PRELP (Prolargin) in Bos taurus

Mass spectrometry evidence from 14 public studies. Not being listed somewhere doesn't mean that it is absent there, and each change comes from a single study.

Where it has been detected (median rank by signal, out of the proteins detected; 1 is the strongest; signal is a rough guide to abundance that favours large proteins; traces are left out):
embryo: rank 44 of 1700 (1 study)
long bone: rank 33 of 90 (1 study)
anterior pituitary: rank 300 of 3800 (1 study)
testis: rank 380 of 4400 (1 study)
arcuate nucleus: rank 400 of 4300 (1 study)
rumen epithelium: rank 380 of 3000 (1 study)
skeletal muscle: rank 230 of 940 (1 study)
longissimus thoracis muscle: rank 300 of 600 (1 study)
submandibular gland: rank 800 of 3100 (1 study)
corpus luteum: rank 920 of 1700 (1 study)
kidney: rank 1700 of 5200 (1 study)

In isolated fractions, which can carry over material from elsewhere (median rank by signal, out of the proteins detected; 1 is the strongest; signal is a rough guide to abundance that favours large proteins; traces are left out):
ovarian medulla, decellularized extracellular matrix: rank 29 of 2200 (1 study)
ovarian cortex, decellularized extracellular matrix: rank 44 of 1900 (1 study)
oviduct, decellularized extracellular matrix: rank 73 of 2500 (1 study)
endometrium, decellularized extracellular matrix: rank 98 of 1900 (1 study)
bone, hydroxylamine extract: rank 110 of 410 (1 study)
heart, mitochondria: rank 750 of 3500 (1 study)

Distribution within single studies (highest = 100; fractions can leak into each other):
ovarian medulla decellularized extracellular matrix 100, ovarian cortex decellularized extracellular matrix 34, oviduct decellularized extracellular matrix 32, endometrium decellularized extracellular matrix 14

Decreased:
pools of 4 in vivo-developed embryos from Holstein donor cows | blastocyst vs 8-12 cell stage | 2.1x (n=4)